Homo sapiens TMEM192 (Transmembrane protein 192) (entries 1 to 267 of 534)

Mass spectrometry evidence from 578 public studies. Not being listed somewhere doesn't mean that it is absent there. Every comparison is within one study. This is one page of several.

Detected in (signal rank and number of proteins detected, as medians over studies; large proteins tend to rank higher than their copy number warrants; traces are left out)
• cancer cell lines | #1000 of 6600 (1 study)
• cancer-associated fibroblasts | #1200 of 6400 (1 study)
• microglia | #1400 of 7200 (1 study)
• exocrine pancreas | #1300 of 5800 (2 studies, 680 to 2000)
• pancreatic islets | #1600 of 6900 (1 study)
• LP-1 cells | #1900 of 8100 (1 study)
• hepatocyte-like cells | #1200 of 3300 (1 study)
• iPSC-derived macrophages | #1600 of 5300 (3 studies, 680 to 1800)
• leukemic stem/progenitor cells | #2000 of 7800 (1 study)
• Huh7 cells (Homo sapiens with Severe acute respiratory syndrome coronavirus 2) | #2000 of 7600 (1 study)
• proximal tubular epithelial cells | #1800 of 6400 (1 study)
• differentiated neural progenitor cells | #1800 of 5900 (1 study)
• HMC3 cells | #2200 of 8100 (2 studies, 1700 to 2600)
• HBLAK cells | #1200 of 2400 (1 study)
• SaOS-2 cells | #1800 of 5400 (2 studies, 1300 to 2300)
• H441 cells | #2200 of 7600 (3 studies, 1600 to 3500)
• patient-derived tumoroids | #2000 of 6600 (1 study)
• iPSC-derived microglia | #1700 of 4800 (4 studies, 1100 to 3000)
• urine | #1200 of 2100 (2 studies)
• bile duct | #1800 of 4600 (1 study)
• iPSC-derived retinal pigment epithelium | #2200 of 7600 (1 study)
• BE(2)-C cells | #2200 of 7400 (1 study)
• OPM-2 cells | #2400 of 8100 (1 study)
• mesenchymal stem cells | #1800 of 4800 (2 studies, 1100 to 2600)
• pancreatic cancer cells | #2000 of 5900 (2 studies, 2000 to 2100)
• 293T cells | #2300 of 7600 (1 study)
• valve interstitial cells | #2400 of 7600 (1 study)
• H4 cells | #1900 of 5100 (1 study)
• monocyte-derived macrophages | #2100 of 5800 (5 studies, 1300 to 2400)
• VCaP cells | #2200 of 6300 (2 studies, 2100 to 2300)
• NB1 cells | #2500 of 8300 (2 studies, 1800 to 3200)
• 293T cells (Homo sapiens with Severe acute respiratory syndrome coronavirus 2) | #2400 of 7600 (1 study)
• LNCaP cells | #2200 of 6300 (5 studies, 1900 to 3200)
• granulosa cells | #2100 of 5700 (1 study)
• iPSC-derived endothelial cells | #2300 of 6700 (1 study)
• AML blasts | #2100 of 5800 (2 studies, 880 to 3400)
• synovial membrane | #2400 of 7000 (1 study)
• skeletal muscle fibers | #1600 of 3200 (1 study)
• coronary artery smooth muscle cells | #1700 of 3400 (1 study)
• neurons | #2200 of 5800 (1 study)
• HepaRG cells | #1400 of 2400 (1 study)
• T47D cells | #2000 of 4700 (4 studies, 1200 to 3500)
• glioblastoma primary cells | #1700 of 3200 (1 study)
• HMy2.C1R cells | #2600 of 7700 (1 study)
• NCI-H660 cells | #2900 of 9500 (1 study)
• mobilized peripheral blood CD34+ cells | #2700 of 8300 (1 study)
• colorectal adenoma | #2400 of 6300 (2 studies, 2000 to 2700)
• double-positive cells | #2300 of 5800 (1 study)
• AMO-1 cells | #2200 of 5300 (1 study)
• N/TERT-1 keratinocytes | #2500 of 6900 (1 study)
• cholangiocytes | #2700 of 7500 (1 study)
• adrenal gland | #2600 of 6900 (2 studies)
• primary hepatocytes | #2300 of 5400 (2 studies)
• pleura | #2300 of 5500 (1 study)
• SU.86.86 cells | #2800 of 7900 (1 study)
• articular chondrocytes | #2700 of 7200 (1 study)
• glioma stem cells | #2600 of 7000 (3 studies, 2100 to 5600)
• adipose tissue mast cells | #1700 of 3000 (1 study)
• fibroblasts (Homo sapiens with Human betaherpesvirus 5) | #2600 of 6900 (1 study)
• keratinocytes | #2200 of 4600 (2 studies, 1600 to 2700)
• iPSC-derived midbrain dopaminergic neurons | #2700 of 6800 (2 studies, 2200 to 3100)
• MelJuSo cells | #2700 of 6700 (1 study)
• renal proximal tubular epithelial cells | #2600 of 6400 (1 study)
• MCF10A cells | #2800 of 7300 (4 studies, 2300 to 4800)
• SF188 cells | #1700 of 2800 (1 study)
• iPSC-derived astrocytes | #2700 of 6800 (4 studies, 1800 to 4500)
• MM.1S cells | #2700 of 6800 (5 studies, 2100 to 5300)
• renal proximal tubular epithelial cells (Homo sapiens with BK polyomavirus) | #2700 of 6400 (1 study)
• U-87 MG cells | #2900 of 7400 (3 studies, 2100 to 3000)
• HL-60 cells | #2500 of 5700 (3 studies, 2300 to 3300)
• skin mast cells | #1800 of 2900 (1 study)
• HGEK-16 gingival keratinocytes (Homo sapiens with Aggregatibacter actinomycetemcomitans) | #2000 of 3300 (1 study)
• EA.hy926 cells | #3000 of 7900 (2 studies, 2600 to 3400)
• Hs 578T cells | #2600 of 5800 (1 study)
• skin fibroblasts | #2600 of 5700 (3 studies, 1800 to 5300)
• kidney | #2300 of 4500 (3 studies, 1100 to 2400)
• DLD-1 cells | #3300 of 9300 (2 studies, 2900 to 3800)
• intermediate monocytes | #2200 of 4100 (1 study)
• dermal fibroblasts | #2600 of 5700 (8 studies, middle half 1700 to 2800)
• A2780 cells | #2700 of 6300 (2 studies, 2600 to 2900)
• liver spheroids | #2700 of 5900 (1 study)
• AML cells | #2700 of 6000 (3 studies, 1700 to 2800)
• LS1034 cells | #3100 of 7900 (1 study)
• liver metastasis | #2900 of 7000 (1 study)
• cardiac organoids | #2600 of 5200 (2 studies, 2400 to 2700)
• prostate tumor orthograft (Homo sapiens with Mus musculus) | #1900 of 3000 (1 study)
• neural progenitor cells | #2700 of 5700 (1 study)
• liver | #2500 of 4900 (15 studies, middle half 2400 to 2700)
• 22Rv1 cells | #2800 of 6000 (5 studies, 2100 to 4600)
• MCF-7 cells | #3000 of 7000 (14 studies, middle half 2300 to 3600)
• blood neutrophils | #2300 of 4300 (5 studies, 1000 to 3200)
• ovarian tumor | #3100 of 7700 (2 studies, 3100 to 3200)
• astrocytes | #2700 of 5600 (1 study)
• thoracic aorta | #3000 of 6800 (1 study)
• retinal pigment epithelium | #3000 of 7100 (1 study)
• T-REx-293 cells | #3400 of 8900 (1 study)
• LS174T cells | #2800 of 6000 (1 study)
• gingival fibroblasts (Homo sapiens with Human alphaherpesvirus 1) | #2600 of 5200 (1 study)
• craniopharyngioma | #2600 of 5300 (1 study)
• SK-OV-3 cells | #2000 of 2900 (1 study)
• hepatic stellate cells | #2900 of 6400 (1 study)
• NCI-H292 cells | #2800 of 6000 (1 study)
• ileum | #2200 of 3500 (1 study)
• OV231 cells | #3100 of 7200 (1 study)
• HAP1 cells | #3100 of 7100 (9 studies, middle half 2800 to 3400)
• liver endothelial cells | #3400 of 8400 (1 study)
• limbal epithelial stem cells | #2400 of 4100 (1 study)
• fibroblasts | #3100 of 6800 (3 studies, 2700 to 3500)
• IGROV1 cells | #2700 of 5200 (1 study)
• medulloblastoma tumor | #3400 of 8300 (1 study)
• kidney organoids | #2400 of 4200 (1 study)
• mesangial cells | #3100 of 6800 (1 study)
• 92-1 cells | #2000 of 2900 (1 study)
• skeletal muscle myotubes | #2200 of 3400 (2 studies)
• HGEK-16 gingival keratinocytes (Homo sapiens with Aggregatibacter aphrophilus with Aggregatibacter actinomycetemcomitans) | #2200 of 3300 (1 study)
• THP-1 macrophages | #2800 of 5500 (5 studies, 2100 to 4800)
• Calu-3 cells | #3300 of 7400 (1 study)
• HEK293A cells | #2500 of 4400 (1 study)
• brain microvascular endothelial cells | #3100 of 6500 (2 studies, 2800 to 3400)
• iPSC-derived cardiomyocytes | #3100 of 6500 (3 studies, 2800 to 3300)
• osteoblasts | #3200 of 7100 (1 study)
• hepatocytes | #2700 of 4800 (4 studies, 2300 to 3200)
• left ventricle | #3100 of 6700 (2 studies, 2800 to 3500)
• blood outgrowth endothelial cells | #3500 of 8300 (1 study)
• cardiac endothelial cells | #3500 of 8400 (1 study)
• cardiac fibroblasts | #2400 of 3900 (1 study)
• mature monocyte-derived dendritic cells (Homo sapiens with human herpesvirus 2) | #2400 of 3800 (1 study)
• peripheral blood AML blasts | #2900 of 5500 (1 study)
• HGEK-16 gingival keratinocytes (Homo sapiens with Aggregatibacter aphrophilus) | #2200 of 3300 (1 study)
• myocardium | #3000 of 6000 (1 study)
• kidney tubular epithelial cells | #3700 of 9200 (1 study)
• EBC-1 cells | #3300 of 7100 (1 study)
• T cells | #2600 of 4200 (2 studies, 2400 to 2700)
• SK-MEL-2 cells | #3200 of 6600 (1 study)
• astrocytes (Homo sapiens with Human immunodeficiency virus 1 with Severe acute respiratory syndrome coronavirus 2) | #3000 of 5600 (1 study)
• astrocytes (Homo sapiens with Severe acute respiratory syndrome coronavirus 2) | #3000 of 5600 (1 study)
• kidney endothelial cells | #3700 of 8500 (1 study)
• low-grade serous ovarian carcinoma cell lines | #3000 of 5500 (1 study)
• aortic endothelial cells | #3100 of 6100 (2 studies, 2400 to 3900)
• SH-SY5Y cells | #3500 of 7500 (9 studies, middle half 3300 to 4200)
• melanoma | #3500 of 7400 (2 studies, 2900 to 4000)
• HEK293 Flp-In cells | #3700 of 8400 (1 study)
• olfactory mucosa | #2300 of 3300 (1 study)
• OVCAR-8 cells | #3100 of 6000 (1 study)
• peripheral blood mononuclear cells | #3200 of 6300 (2 studies, 2900 to 3500)
• colon organoids | #3500 of 7500 (1 study)
• NB4 cells | #2800 of 4900 (2 studies, 2000 to 3700)
• KURAMOCHI cells | #2900 of 5100 (1 study)
• Flp-In 293 cells | #3600 of 7700 (1 study)
• Huh7 cells | #3500 of 7400 (9 studies, middle half 2700 to 4000)
• HFF-1 cells | #3500 of 7200 (2 studies, 3200 to 3700)
• HCT-15 cells | #3000 of 5400 (1 study)
• LS180 cells | #4300 of 11000 (1 study)
• AGS cells | #3000 of 5300 (3 studies, 3000 to 3600)
• telencephalic organoids | #3200 of 5900 (1 study)
• MDA-MB-231 cells | #3400 of 6600 (11 studies, middle half 2900 to 3900)
• ARPE-19 cells | #3800 of 8300 (1 study)
• synovial fibroblasts | #3200 of 6000 (1 study)
• MFM223 and MDA-MB-231 cells | #3500 of 6900 (1 study)
• dentate gyrus | #2900 of 4900 (1 study)
• cortical organoids | #3100 of 5400 (2 studies, 2900 to 3200)
• Caco-2 cells | #3600 of 7400 (1 study)
• pericytes | #3400 of 6500 (1 study)
• THP-1 cells | #3200 of 6000 (8 studies, middle half 2500 to 4000)
• LPS141 cells | #3400 of 6600 (1 study)
• OVSAHO cells | #3000 of 5000 (1 study)
• cultured adipocytes | #3200 of 6000 (1 study)
• SK-MEL-28 cells | #4400 of 11000 (1 study)
• HEL cells | #3100 of 5500 (1 study)
• endothelial colony forming cells | #3800 of 8300 (1 study)
• cultured breast cell line | #3500 of 6900 (1 study)
• lung endothelial cells | #3900 of 8500 (1 study)
• WM239A cells | #3600 of 7200 (1 study)
• ovarian clear cell carcinoma cells | #3300 of 6100 (1 study)
• mature monocyte-derived dendritic cells | #2600 of 3800 (1 study)
• monocyte-derived mature dendritic cells (Homo sapiens with Human alphaherpesvirus 2) | #2600 of 3900 (1 study)
• bone marrow mesenchymal stromal cells | #3200 of 5800 (1 study)
• mature monocyte-derived dendritic cells (Homo sapiens with human herpesvirus 1) | #2600 of 3800 (1 study)
• SK-N-BE(2)-C cells | #2900 of 4700 (1 study)
• prostate cancer cells | #4200 of 9600 (1 study)
• neutrophils | #3000 of 5000 (1 study)
• MEG-01 cells | #3600 of 7300 (2 studies, 2700 to 4600)
• iPSC-derived midbrain progenitor cells | #3500 of 6700 (1 study)
• Caco-2 cells (Homo sapiens with Severe acute respiratory syndrome coronavirus 2) | #3700 of 7400 (1 study)
• induced hepatocytes | #3300 of 5900 (1 study)
• ML-2 cells | #3300 of 5800 (1 study)
• brainstem | #2700 of 4000 (1 study)
• A375R cells | #3200 of 5600 (1 study)
• pericytes (Homo sapiens with Severe acute respiratory syndrome coronavirus 2) | #3500 of 6500 (1 study)
• iPSC-derived neurons | #3900 of 8100 (3 studies, 3800 to 5100)
• colon goblet cells | #3500 of 6800 (1 study)
• myotubes | #3000 of 4800 (1 study)
• placenta barrier model | #3600 of 7000 (1 study)
• brain endothelial cells | #4000 of 8500 (1 study)
• MEL202 R625G-DEG cells | #3800 of 7900 (1 study)
• SW620 cells | #3600 of 6800 (3 studies, 3300 to 4000)
• MV4-11 cells | #3600 of 6700 (5 studies, 2300 to 3800)
• BT-549 cells | #3700 of 7200 (2 studies, 3000 to 4400)
• aortic smooth muscle cells | #3200 of 5300 (1 study)
• Huh7 cells (Homo sapiens with SARS coronavirus) | #3500 of 6500 (1 study)
• 1321N1 cells | #4500 of 11000 (1 study)
• pericytes (Homo sapiens with Human immunodeficiency virus 1 with Severe acute respiratory syndrome coronavirus 2) | #3500 of 6500 (1 study)
• skin-derived mast cells | #2800 of 4100 (1 study)
• H460 cells | #3500 of 6500 (1 study)
• iPSC-derived cardioids | #3000 of 4600 (1 study)
• HCT116 cells | #3800 of 7300 (12 studies, middle half 3500 to 4100)
• OVCAR-3 cells | #4100 of 8700 (2 studies, 3900 to 4300)
• JeKo-1 cells | #3300 of 5500 (1 study)
• hTERT RPE-1 cells | #3900 of 7800 (2 studies, 3600 to 4200)
• HEK293T cells | #3700 of 7000 (21 studies, middle half 2900 to 4300)
• prostate cancer organoids | #3700 of 7100 (1 study)
• iPSC-derived cortical neurons | #3000 of 4600 (1 study)
• 1BR3-hTERT cells | #3800 of 7400 (1 study)
• RCC4 cells | #3500 of 6300 (1 study)
• PL-21 cells | #3400 of 5700 (1 study)
• OCI-AML5 cells | #3400 of 5900 (1 study)
• A549 cells | #3900 of 7700 (12 studies, middle half 3600 to 4900)
• neural stem cells | #4100 of 8400 (2 studies, 3100 to 5100)
• SW480 cells | #3700 of 6900 (7 studies, 3100 to 4200)
• TT cells | #4000 of 8100 (1 study)
• HUVEC | #3900 of 7500 (4 studies, 2700 to 4400)
• HepG2 cells | #4000 of 7800 (12 studies, middle half 3800 to 4300)
• peripheral blood leukemia cells | #3400 of 5600 (2 studies, 3100 to 3700)
• A549 cells (Homo sapiens with Influenza A virus) | #4200 of 8800 (2 studies, 3800 to 4700)
• CD4+ T cells | #4000 of 7700 (1 study)
• colorectal cancer organoids | #3600 of 6200 (1 study)
• medulloblastoma | #4000 of 7700 (2 studies, 3400 to 4600)
• U937 cells | #3500 of 6100 (2 studies, 3200 to 3900)
• kidney tubules | #3200 of 5000 (1 study)
• transplanted colon organoids | #3700 of 6700 (1 study)
• HCCLM3 cells | #3500 of 5800 (1 study)
• A375 cells | #3900 of 7400 (6 studies, 3200 to 5900)
• HEK293 cells | #3900 of 7200 (24 studies, middle half 2900 to 4500)
• MOLM-13 cells | #4000 of 7600 (2 studies, 3800 to 4200)
• SUM159PT cells | #3400 of 5500 (3 studies, 2900 to 3500)
• SK-N-BE(2) cells | #3700 of 6600 (2 studies, 3600 to 3800)
• glioblastoma cells | #3900 of 7200 (3 studies, 2600 to 4900)
• MIA PaCa-2 cells | #3700 of 6400 (4 studies, 3300 to 4400)
• A-498 cells | #4000 of 7400 (1 study)
• iPSC-derived neuronal cells | #4000 of 7600 (1 study)
• T2 cells | #3200 of 4700 (1 study)
• A549-ACE2 cells (Homo sapiens with Severe acute respiratory syndrome coronavirus 2) | #3200 of 4800 (1 study)
• Huh7 cells (Homo sapiens with MERS coronavirus) | #3800 of 6900 (1 study)
• giant cell tumor of bone cells | #3900 of 7000 (1 study)
• HFF-1 cells (Homo sapiens with Human betaherpesvirus 5) | #3300 of 5100 (1 study)
• carotid atherosclerotic plaque | #3100 of 4400 (1 study)
• Kasumi-1 cells | #3600 of 5900 (1 study)
• LNCaP AI cells | #3800 of 6700 (1 study)
• umbilical vein endothelial cells | #3600 of 5900 (3 studies, 3100 to 3700)
• pancreatic tumor | #4100 of 7600 (1 study)
• temporal cortex | #3400 of 5300 (1 study)
• tonsil | #3300 of 5000 (1 study)
• SNU-C5 cells (Homo sapiens with Escherichia coli) | #4500 of 9100 (1 study)
• LGG275 astrocytoma cells | #3400 of 5300 (1 study)
• THP-1 cells (Homo sapiens with Semliki Forest virus) | #3300 of 4900 (1 study)
• lung | #4600 of 9800 (2 studies, 4000 to 5300)
• GAMG cells | #3900 of 7000 (2 studies, 3500 to 4300)
• pancreatic neuroendocrine neoplasm | #3900 of 7000 (1 study)
• skin | #3500 of 5400 (1 study)
• Ewing sarcoma cells | #4000 of 7300 (1 study)
• A549-ACE2 cells (Homo sapiens with Severe acute respiratory syndrome-related coronavirus) | #3300 of 4800 (1 study)
• gastric cancer cell lines | #4100 of 7500 (1 study)
• KM12C cells | #3900 of 6800 (1 study)
• CaOV3 cells | #3400 of 5000 (1 study)
• SNU-C5 cells | #4200 of 8000 (1 study)
• colon mucosa | #3300 of 4900 (1 study)
• osteosarcoma cells | #4000 of 7100 (1 study)